**CELE_T28D6.7 START domain-containing protein 10 in Caenorhabditis elegans**

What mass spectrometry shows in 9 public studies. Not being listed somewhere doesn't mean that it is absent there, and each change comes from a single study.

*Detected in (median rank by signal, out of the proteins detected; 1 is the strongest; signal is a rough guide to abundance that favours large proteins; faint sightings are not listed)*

* larva; no. 1900 of 3300 (1 study)
* whole animal; no. 2500 of 5000 (3 studies, 2400 to 3400)
* whole body; no. 2800 of 5100 (3 studies, 2800 to 3000)
* whole organism; no. 3100 of 5300 (1 study)

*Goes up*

* L3 larvae (exiting dauer) vs dauer larvae — whole daf-2(e1370) mutant Caenorhabditis elegans larvae — quantified only in L3 larva (n=3)
* tif-1A RNAi vs control RNAi at adult day 12 — whole adult Caenorhabditis elegans worms fed E. coli HT115 — 1.5-fold (n=5)
* cisplatin (300 ug/ml, 6 h) vs untreated, in sek-1 mutants — 1-day-old adult Caenorhabditis elegans sek-1 mutant worms — 1.8-fold (n=4)

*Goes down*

* adult day 12 vs adult day 2, both control RNAi — whole adult Caenorhabditis elegans worms fed E. coli HT115 — 3.9-fold (n=5)